**rps7 (Small ribosomal subunit protein uS7c), Phaeodactylum tricornutum**

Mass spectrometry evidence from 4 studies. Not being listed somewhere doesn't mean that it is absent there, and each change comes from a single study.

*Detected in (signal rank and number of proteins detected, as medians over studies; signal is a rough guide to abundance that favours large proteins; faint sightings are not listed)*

cultured cells  rank 330 of 3100 (4 studies, 220 to 660)
cultured cells (Phaeodactylum tricornutum with Rhodophyticola sp.)  rank 550 of 4600 (1 study)
cultured cells (Phaeodactylum tricornutum with Marinobacter sp.)  rank 580 of 4300 (1 study)